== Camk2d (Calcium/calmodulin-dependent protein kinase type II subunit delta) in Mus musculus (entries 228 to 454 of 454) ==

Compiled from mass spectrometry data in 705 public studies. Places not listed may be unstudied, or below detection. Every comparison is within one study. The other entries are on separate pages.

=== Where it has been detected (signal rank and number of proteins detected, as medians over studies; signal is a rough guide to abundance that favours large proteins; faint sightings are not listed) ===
- dentate gyrus granule cell layer [#1600 of 3700 (1 study)]
- bone marrow pro/pre-B cells [#1700 of 4200 (1 study)]
- cortical cultures (Mus musculus with Human alphaherpesvirus 1) [#1700 of 4100 (1 study)]
- small cell lung cancer cells [#2000 of 5700 (1 study)]
- immortalized bone marrow-derived macrophages [#1800 of 4400 (5 studies, 1500 to 2700)]
- renal proximal tubule cells [#1300 of 2000 (1 study)]
- granulosa cells [#1600 of 3200 (1 study)]
- MH22a cells [#2200 of 6300 (1 study)]
- hippocampal slice culture [#1200 of 1800 (1 study)]
- γδT17 cells [#2200 of 6100 (1 study)]
- activated T cells [#1400 of 2300 (1 study)]
- pancreatic islets [#2500 of 7200 (4 studies, 1500 to 2700)]
- sperm [#2000 of 4600 (2 studies, 1500 to 2500)]
- lens [#1600 of 3100 (2 studies, 1100 to 2100)]
- prostate [#1600 of 3100 (2 studies, 1500 to 1800)]
- hematopoietic progenitor cells [#2400 of 6600 (1 study)]
- intestinal crypts [#1800 of 3800 (2 studies, 1400 to 2300)]
- spleen T cells [#1800 of 3300 (1 study)]
- back skin [#1800 of 3600 (1 study)]
- ML-1 cells [#2600 of 7000 (1 study)]
- RAW264.7 cells [#2200 of 4900 (3 studies, 1800 to 2200)]
- BMA3.1A7 cells [#2300 of 5500 (1 study)]
- lung tumor [#2200 of 5000 (2 studies, 1600 to 2900)]
- N9 microglia [#2500 of 6300 (1 study)]
- forepaw [#1900 of 3500 (1 study)]
- blastocyst [#2300 of 5200 (2 studies, 1700 to 3000)]
- pancreas [#2900 of 7400 (2 studies, 2700 to 3000)]
- pre-B cells [#1800 of 3000 (2 studies, 1700 to 2000)]
- mammary tumor cells [#1800 of 2700 (1 study)]
- MEF cells [#2500 of 5100 (1 study)]
- fetal liver HSPCs [#2100 of 3300 (1 study)]
- liver [#2900 of 5800 (37 studies, middle half 2300 to 3300)]
- Pfa1 cells [#2400 of 4100 (1 study)]
- MutuDC cells [#3100 of 6400 (1 study)]
- blood myeloid cells [#3100 of 6000 (1 study)]
- bone marrow monocytes [#2600 of 4100 (1 study)]
- neural progenitor cells [#2800 of 4600 (2 studies, 1500 to 4200)]
- calvaria [#2800 of 4600 (1 study)]
- embryo head [#3700 of 7400 (1 study)]
- hepatocytes [#3500 of 6600 (3 studies, 1400 to 5100)]
- testis [#3700 of 7200 (5 studies, 2800 to 4800)]
- spermatogonia [#3800 of 7300 (1 study)]
- cytotoxic T cells [#3600 of 6700 (4 studies, 2700 to 4100)]
- spinal cord stem cell cultures [#3200 of 4900 (1 study)]
- blood progenitor cells [#4100 of 8300 (1 study)]
- forearm bone [#3600 of 6400 (1 study)]
- LM3 cells [#3500 of 5800 (1 study)]
- activated CD4+ T cells [#3300 of 4800 (1 study)]
- pelvis [#3700 of 6100 (1 study)]
- embryonic cerebral cortex [#3500 of 5300 (1 study)]
- femur [#3800 of 6200 (1 study)]
- bone marrow inflammatory monocytes [#4000 of 6700 (1 study)]
- anterior presomitic mesoderm [#4900 of 7800 (1 study)]
- somites [#5000 of 7800 (1 study)]
- posterior presomitic mesoderm [#5100 of 7800 (1 study)]

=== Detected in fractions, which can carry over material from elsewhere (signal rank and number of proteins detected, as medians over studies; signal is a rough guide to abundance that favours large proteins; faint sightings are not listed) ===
- lung, nuclear extract [#76 of 7400 (1 study)]
- striatum, synaptosomes [#88 of 7800 (1 study)]
- inferior colliculus, synaptosome-enriched P2 fraction [#120 of 4700 (1 study)]
- prefrontal cortex, synaptic membranes [#160 of 3100 (1 study)]
- hippocampus, synaptic membranes [#160 of 2900 (1 study)]
- kidney, nuclear extract [#270 of 7200 (1 study)]
- cerebellum, synaptic membranes [#190 of 3000 (1 study)]
- brain, synaptoneurosomes [#320 of 4300 (1 study)]
- brain, pericentric heterochromatin [#270 of 2800 (1 study)]
- embryonic fibroblasts, chromatin gradient fraction 2 [#220 of 1900 (1 study)]
- retina photoreceptor segments, photoreceptor segments [#290 of 3000 (1 study)]
- spinal cord, insoluble fraction [#340 of 3800 (1 study)]
- retina outer nuclear layer, outer nuclear layer [#330 of 3200 (1 study)]
- brain, synaptosomes [#260 of 1800 (1 study)]
- retina, membranes [#330 of 2600 (2 studies, 210 to 440)]
- heart left ventricle, soluble fraction [#480 of 5500 (1 study)]
- brain, membranes [#420 of 4000 (2 studies, 340 to 490)]
- heart, decellularized extracellular matrix [#340 of 2600 (1 study)]
- striatum, synaptic membranes [#340 of 2700 (2 studies, 250 to 440)]
- cerebral cortex, cytosol [#630 of 8200 (1 study)]
- brain endothelial cells, extracellular vesicles [#510 of 4900 (1 study)]
- cerebral cortex, synaptosomes [#600 of 6400 (2 studies, 580 to 620)]
- liver, nuclear extract [#620 of 6500 (1 study)]
- prostate dorsolateral lobe, extracellular matrix [#280 of 1200 (1 study)]
- hippocampus, P2 membrane fraction [#450 of 2900 (1 study)]
- cerebral cortex, synaptic fraction [#350 of 1700 (1 study)]
- cerebral cortex, synaptoneurosomes [#640 of 5500 (2 studies, 520 to 750)]
- hippocampus, autophagic vesicles [#400 of 1800 (1 study)]
- synaptosomes [#450 of 2300 (2 studies, 400 to 500)]
- hippocampus, synaptosomes [#670 of 4900 (4 studies, 310 to 860)]
- dermal microvascular endothelial cells, extracellular vesicles [#550 of 3300 (1 study)]
- induced regulatory T cells, cell surface [#470 of 2400 (1 study)]
- brain, nucleus [#530 of 3100 (1 study)]
- cerebral cortex, synaptic membranes [#320 of 1100 (1 study)]
- heart, mitochondria [#470 of 2000 (1 study)]
- skeletal muscle, insoluble fraction [#460 of 1800 (1 study)]
- heart, membranes [#700 of 3800 (2 studies, 570 to 840)]
- brain, mitochondria [#610 of 2700 (2 studies, 550 to 680)]
- gonadal white adipocytes, culture medium [#980 of 6900 (1 study)]
- C2C12 cells, cytoplasm [#990 of 6900 (1 study)]
- bone marrow, cytoplasm [#1100 of 8000 (1 study)]
- hippocampus, FACS-sorted mossy fiber synaptosomes [#620 of 2400 (1 study)]
- hippocampus, cytosol [#1100 of 7800 (1 study)]
- small intestinal epithelial cells, cytosol [#900 of 4900 (1 study)]
- GT1-7 cells, mitochondria [#780 of 3400 (1 study)]
- frontal cortex, synaptosomes [#750 of 3000 (1 study)]
- striatum synaptosomes, synaptosomes [#700 of 2500 (1 study)]
- primary myoblasts, cytoplasm [#860 of 3800 (1 study)]
- GT1-7 cells, light organelle pellet [#870 of 3500 (1 study)]
- brain and spinal cord, myelin [#1000 of 4400 (1 study)]
- iKras PDAC cells, OOPS organic phase [#800 of 2800 (1 study)]
- bone marrow, membranes [#1500 of 8900 (1 study)]
- liver, membranes [#940 of 3500 (1 study)]
- E0771 LM2 cells, plasma membrane [#960 of 3300 (1 study)]
- MH-S cells, extracellular vesicles [#1100 of 4300 (1 study)]
- gastrocnemius muscle, soluble fraction [#1200 of 4300 (1 study)]
- brown adipose tissue, mitochondria [#1200 of 4300 (1 study)]
- C2C12 cells, nucleus [#1500 of 5800 (1 study)]
- brain microvessels, microvascular fragments [#2100 of 9100 (1 study)]
- small intestinal epithelial cells, membranes [#1800 of 6400 (1 study)]

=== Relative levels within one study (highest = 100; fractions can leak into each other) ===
- brain 100, kidney 16, liver 11
- spleen 100, thymus 59, lung 42, kidney 14
- 8-cell embryo 100, late 2-cell embryo 94, 4-cell embryo 93, morula 83, down to blastocyst 43
- cultured microglia 100, microglia 71, BV-2 cells 47
- brain 100, kidney 21, liver 15
- brain 100, skeletal muscle 25, heart 24, spleen 22, down to liver 2
- dorsal spinal cord 100, dorsal root ganglion 82, sciatic nerve 46, paw skin 20
- fractions of 4T1 cells: large extracellular vesicles 100, small extracellular vesicles 79, 2800 g pellet 63, blebbisomes 31, down to motile vesicles 17

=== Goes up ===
- Compound 27 Elovl1 inhibitor (5 days) vs vehicle [cytoplasmic fraction of bone marrow cells from INR leukemic mice co-cultured with bone marrow endothelial cells]: 1.7-fold (n=3)
- Compound 27 Elovl1 inhibitor (7 days) vs vehicle [membrane fraction of bone marrow cells from INR leukemic mice co-cultured with bone marrow endothelial cells]: 1.9-fold (n=3)
- chronic inflammation vs control, in CD11b-low precursors [Ly6C-high CD11b-low monocytes (homeostatic osteoclast precursors) sorted from bone marrow of mice]: 2.7-fold (n=4)
- leukemia with homozygous mutant IL7R vs control pro/pre-B cells [sorted CD45-intermediate B220-intermediate IgM-negative pro- and pre-B cell precursors from bone marrow of mice]: 1.6-fold (n=3)
- DSS colitis day 80 vs healthy [decellularized extracellular matrix of colon from mice]: 1.7-fold (n=5)
- lysolecithin lesion at 14 dpi vs no injection [corpus callosum of mice]: 1.5-fold (n=5)
- Ctu1 knockout vs control, both with 50 nM rapamycin [mouse EPP2 pancreatic cancer cells with doxycycline-induced Cas9]: 1.6-fold (n=5)
- Elp3 knockout vs control, both with 50 nM rapamycin [mouse EPP2 pancreatic cancer cells with doxycycline-induced Cas9]: 1.8-fold (n=5)
- 50 nM rapamycin (40 h) vs DMSO in Ctu1 knockout cells [mouse EPP2 pancreatic cancer cells with doxycycline-induced Cas9]: 1.6-fold (n=5)
- 50 nM rapamycin (40 h) vs DMSO in Elp3 knockout cells [mouse EPP2 pancreatic cancer cells with doxycycline-induced Cas9]: 1.6-fold (n=5)
- hypoxia (10% O2) 24 h vs normoxia [mouse HL-1 cardiomyocyte cells]: 2.3-fold (n=3)
- hypoxia (10% O2) 48 h vs normoxia [mouse HL-1 cardiomyocyte cells]: 2.1-fold (n=3)
- differentiated enterocyte-like state (Wnt inhibition with IWP-2) vs crypt-like state (Wnt stimulation with CHIR99021) [mini-gut organoids grown from mouse Lgr5+ intestinal stem cells in Matrigel]: 1.8-fold (n=3)
- differentiated (Wnt inhibition, IWP-2) vs crypt-like (Wnt stimulation, CHIR99021) [mini-gut organoids grown in Matrigel from mouse Lgr5+ intestinal stem cells]: 1.8-fold (n=3)
- Mycobacterium tuberculosis infection (MOI 5, 24 h) vs uninfected [J774.2 mouse macrophage cells]: 1.5-fold (n=3)
- unilateral ureteral obstruction vs sham operation [kidney of adult mice]: 4-fold (n=5)
- postnatal day 1 vs embryonic day 15.5, wild type [whole lenses of postnatal day 1 C57BL/6J mice vs whole lenses of embryonic day 15.5 C57BL/6J mice]: 1.4-fold (n=3)
- AML1-ETO-driven vs MLL-AF9-driven leukemia [leukemia stem cell-enriched GFP+Kit+ bone marrow cells from mice transplanted with LSK cells transduced with an oncogene]: 8.7-fold (n=4)
- Slc6a6 (TauT) knockout vs wild type [Lin-negative leukemia stem cells sorted from spleens of leukemic mice]: 12-fold (n=5)
- advanced NASH (fibrotic) vs normal [liver of mice]: 2.4-fold (n=8)
- hepatocyte-specific Atg7 knockout vs control [cytoplasmic fraction of livers from 3-month-old C57BL/6 mice]: 2.7-fold
- hepatocyte Atg7 knockout with p62 S351A vs control [cytoplasmic fraction of livers from 3-month-old C57BL/6 mice]: 2.7-fold
- beta-cell Vps41 knockout vs floxed control [pancreatic islets of female mice]: 1.9-fold (n=3)
- 4 weeks vs 1 week of age [spleen of C57BL/6J mice]: 2.5-fold (n=10)
- smooth muscle-specific LRP1 knockout vs wild type [superior mesenteric artery of 14-week-old mice]: 1.5-fold (n=4)
- human aromatase overexpression (AROM+) vs wild type [testis of 11-month-old male mice]: 2.2-fold (n=3)
- Mov10l1 conditional knockout vs littermate control [testes of adult mice]: 2.1-fold (n=5)
- NHWD870 (4 mg/kg, 3 weeks) vs untreated [testis of six-week-old male C57 mice]: 1.9-fold (n=3)

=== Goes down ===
- activated vs naive [primary B cells from mouse lymph nodes]: 1.9-fold (n=3)
- anti-CD40 + IL-4 (40 h) vs naive [B cells purified from lymph nodes of adult C57BL/6 mice]: 1.7-fold (n=3)
- anti-IgM + anti-CD40 (40 h) vs naive [B cells purified from lymph nodes of adult C57BL/6 mice]: 2.1-fold (n=3)
- anti-IgM + anti-CD40 + IL-4 (40 h) vs naive [B cells purified from lymph nodes of adult C57BL/6 mice]: 2-fold (n=3)
- anti-IgM + IL-4 (40 h) vs naive [B cells purified from lymph nodes of adult C57BL/6 mice]: 1.8-fold (n=3)
- 12 weeks high-fat diet vs chow diet, in wild type [brown adipose tissue of mice]: 1.3-fold (n=4)
- CD3/CD28 stimulation for 48 h vs not stimulated, Foxk1 knockout [CD8+ T cells from wild-type mice]: 1.9-fold (n=4)
- wild-type C. rodentium-attached cells (6 dpi) vs uninfected [EpCAM+ colonic epithelial cells sorted from distal colon of C57BL/6 mice]: 1.3-fold (n=3)
- CRM12 C. rodentium-attached cells (6 dpi) vs uninfected [EpCAM+ colonic epithelial cells sorted from distal colon of C57BL/6 mice]: 1.8-fold (n=3)
- 18 months vs 10 weeks of age [frontal cortex of wild-type mice]: 2.1-fold (n=4)
- wild-type Citrobacter rodentium infection vs uninfected [intestinal epithelial cells isolated from the colon of mice]: 1.3-fold (n=2)
- 4 weeks vs 1 week of age [liver of C57BL/6J mice]: 1.6-fold (n=10)
- IL-4 vs untreated [cultured primary mouse mast cells]: 4.2-fold (n=4)
- IgE and IL-4 vs untreated [cultured primary mouse mast cells]: 4.2-fold (n=4)
- IL-4 and IL-33 vs untreated [cultured primary mouse mast cells]: 6.6-fold (n=4)
- IgE, IL-4 and IL-33 vs untreated [cultured primary mouse mast cells]: 7.2-fold (n=4)
- tirapazamine-resistant subline (kept in 5 µM tirapazamine) vs parental line [mouse MH22a hepatoma cells]: 1.4-fold (n=3)
- APP NL-G-F knock-in vs wild type, 12 months old [CD11b-positive microglia isolated from cerebrum of mice]: 1.5-fold (n=3)
- valinomycin with oleic acid vs valinomycin alone [mouse NIH-3T3 fibroblasts]: 1.6-fold (n=3)
- zygotene vs leptotene spermatocytes [sorted male germ cells from mouse testis]: 2-fold (n=3)

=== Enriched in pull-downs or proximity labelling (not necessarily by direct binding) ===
- anti-RBM5 rabbit antibody pull-down vs no-antibody control, wild type [brain tissue of wild-type and R6/2 Huntington's disease model mice, co-immunoprecipitation]: quantified only in WT RBM5 rabbit Ab (n=4)
- anti-gephyrin DARPin-hFc 27G2 pull-down vs control DARPin E3_5-hFc pull-down [pull-downs with anti-gephyrin or control binders from cortex and hippocampus lysates of adult C57BL/6J mice]: quantified only in DARPin 27G2 (n=3, technical repeats)
- anti-MYT1L pull-down vs IgG control, in wild-type mice [immunoprecipitates from brain hemispheres of newborn (P0) mice]: 4.7-fold (n=3)
- anti-MYT1L pull-down vs IgG control, in heterozygous Myt1l mutant mice [immunoprecipitates from brain hemispheres of newborn (P0) mice]: 4.9-fold (n=3)
- anti-MYT1L pull-down vs IgG control, in homozygous Myt1l mutant mice [immunoprecipitates from brain hemispheres of newborn (P0) mice]: 5.6-fold (n=3)
- anti-14-3-3θ pull-down vs rabbit IgG pull-down in Cre control mice [anti-14-3-3θ pull-downs from cortex of 3-month-old mice vs rabbit IgG control pull-downs from cortex of 3-month-old mice]: 41-fold (n=12)
- HDAC1-FLAG pull-down vs control pull-down [anti-FLAG pull-downs from mouse embryonic fibroblasts]: 3.1-fold (n=4)
- PSD95-FLAG pull-down vs no-FLAG control [anti-FLAG pull-downs from hippocampus of P150 mice]: 17-fold (n=3)
- Advillin-Cre TurboID vs Cre-negative control, both given biotin water [streptavidin pull-downs from plantar paw skin of adult mice fed biotin water]: quantified only in TurboID peripheral terminals (n=9)
- Avi-PLEKHS1 pull-down vs untagged control pull-down, Pten wild type [streptavidin pull-downs from prostate of mice]: 2.6-fold (n=2)
- R4 peptide pull-down vs N4 control peptide pull-down [pull-downs with biotinylated peptides from sciatic nerve axoplasm of mice]: 4.3-fold (n=3)

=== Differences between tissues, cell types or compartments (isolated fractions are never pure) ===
- MoVes vs small EVs [extracellular vesicles from mouse 4T1 breast cancer cells]: 3.5-fold lower (n=3)
- MoVes vs large EVs [extracellular vesicles from mouse 4T1 breast cancer cells]: 5.5-fold lower (n=3)
- brain capillary fraction vs whole brain lysate [Mus musculus]: 3-fold lower (n=4)
- isolated brain endothelial cells vs full brain tissue [Mus musculus]: 2.4-fold lower (n=4)
- GFP-positive interneurons vs GFP-negative cells, both from sham mice [Mus musculus]: 3.1-fold lower (n=6)
- GFP-positive interneurons vs GFP-negative cells, both sham [Mus musculus]: 3.2-fold lower (n=6)
- dentate gyrus granule cells vs CA pyramidal cells [Mus musculus]: 3.1-fold higher (n=2)
- heart vs skeletal muscle [Mus musculus]: 1.4-fold higher (n=4)
- hippocampus vs cerebral cortex [Mus musculus]: 2.1-fold lower (n=16)
- crypt region (Paneth cell-enriched) vs smooth muscle [laser-capture microdissected regions of mouse small intestine]: 2.2-fold lower (n=3)
- kidney vs brain [Mus musculus]: 6.4-fold lower (n=2)
- kidney vs brain [Mus musculus]: 4.8-fold lower (n=2)
- kidney vs liver, ZT4 [Mus musculus nuclear extract]: 2.4-fold higher (n=3)
- kidney vs liver, ZT7 [Mus musculus nuclear extract]: 2.3-fold higher (n=3)
- kidney vs liver, ZT10 [Mus musculus nuclear extract]: 1.7-fold higher (n=3)
- Lgr5-high cells vs Lgr5-low cells [Mus musculus]: 1.6-fold lower (n=12)
- liver vs brain [Mus musculus]: 9-fold lower (n=2)
- liver vs brain [Mus musculus]: 6.6-fold lower (n=2)
- lung vs kidney [Mus musculus]: 2.6-fold higher (n=3)
- lung vs liver, ZT7 [Mus musculus nuclear extract]: 5.3-fold higher (n=3)
- lung vs liver, ZT10 [Mus musculus nuclear extract]: 5.8-fold higher (n=3)
- TIS vs parental cell lysate [Mus musculus T-cell blasts]: 2-fold lower (n=3)
- exosomes vs parental cell lysate [Mus musculus T-cell blasts]: 5.1-fold lower (n=3)
- exosomes vs parental cell lysate [Mus musculus T-cell blasts]: 1.9-fold lower (n=3)
- thymus vs spleen [Mus musculus]: 2-fold lower (n=3)

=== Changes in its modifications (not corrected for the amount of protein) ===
- S280 phosphorylation (Q6PHZ2): day 3 vs day 1 after plating, Erk1 R84H [mouse NIH3T3 cell clones stably expressing human Erk1]: 3.8-fold higher (n=3)
- S280 phosphorylation (Q6PHZ2): BVD-523 vs no inhibitor, Erk1 R84S, day 3 [mouse NIH3T3 cell clones stably expressing human Erk1]: 3.2-fold higher (n=3)
- S315 phosphorylation (UID72701): 0.1 Gy X-rays vs unirradiated, 24 h after irradiation [mouse IB10 embryonic stem cells]: 3.5-fold lower (n=6)
- S315 phosphorylation (Q6PHZ2): Fgfr2 lacking exon 18 overexpression vs GFP [mouse NMuMG mammary epithelial cells stably expressing the indicated construct]: quantified only in Fgfr2-dE18 (n=4)
- S315 and/or S319 phosphorylation (Q6PHZ2): 4OHT induction of cRAF-ErT2 (2 h) vs non-induced, both with DMSO [Erk1-knockout, Erk2-null mouse embryonic stem cells expressing analogue-sensitive Erk2 Q103A and inducible cRAF-ErT2]: 15-fold higher (n=3)
- S319 phosphorylation (Q6PHZ2): 32 °C vs 37 °C, both in 350 mOsm/l medium [quiescent primary lung fibroblasts from mice, grown to confluence in culture]: 2.1-fold lower (n=2)
- S319 phosphorylation (Q6PHZ2): Fgfr2 lacking exon 18 vs full-length Fgfr2 [mouse NMuMG mammary epithelial cells stably expressing the indicated construct]: 1.7-fold higher (n=4)
- S330 phosphorylation (Q6PHZ2): HBSS starvation (1 h) vs fed DMEM, in ULK1-re-expressing cells [ULK1/ULK2 double knockout mouse embryonic fibroblasts]: 1.8-fold lower (n=5)
- S330 phosphorylation (Q6PHZ2): full-length Fgfr2 overexpression vs GFP [mouse NMuMG mammary epithelial cells stably expressing the indicated construct]: 1.5-fold higher (n=4)
- S330 phosphorylation (Q6PHZ2): Fgfr2 lacking exon 18 overexpression vs GFP [mouse NMuMG mammary epithelial cells stably expressing the indicated construct]: 1.7-fold higher (n=4)
- S333 phosphorylation (Q6PHZ2): 32 °C vs 37 °C, both in 350 mOsm/l medium [quiescent primary lung fibroblasts from mice, grown to confluence in culture]: 1.9-fold lower (n=2)
- T287 phosphorylation (Q6PHZ2): antimycin A vs untreated, both insulin-stimulated [mouse 3T3-L1 adipocytes differentiated in culture]: 1.6-fold lower (n=4)
- T331 phosphorylation (Q6PHZ2): HBSS starvation (1 h) vs fed DMEM, in ULK1-re-expressing cells [ULK1/ULK2 double knockout mouse embryonic fibroblasts]: 2-fold lower (n=5)
- T331 phosphorylation (Q6PHZ2): day 3 vs day 1 after plating, wild-type Erk1 [mouse NIH3T3 cell clones stably expressing human Erk1]: 2.1-fold higher (n=3)
- T331 phosphorylation (Q6PHZ2): day 3 vs day 1 after plating, Erk1 R84H [mouse NIH3T3 cell clones stably expressing human Erk1]: 3.3-fold higher (n=3)
- T331 phosphorylation (Q6PHZ2): day 3 vs day 1 after plating, Erk1 R84S [mouse NIH3T3 cell clones stably expressing human Erk1]: 2.4-fold higher (n=3)
- T336 phosphorylation (Q6PHZ2): day 3 vs day 1 after plating, Erk1 R84S [mouse NIH3T3 cell clones stably expressing human Erk1]: 12-fold lower (n=3)
- T337 phosphorylation (Q6PHZ2): 32 °C vs 37 °C, both in 350 mOsm/l medium [quiescent primary lung fibroblasts from mice, grown to confluence in culture]: 1.7-fold lower (n=2)
- T337 phosphorylation (Q6PHZ2): day 3 vs day 1 after plating, Erk1 R84S [mouse NIH3T3 cell clones stably expressing human Erk1]: 3.8-fold higher (n=3)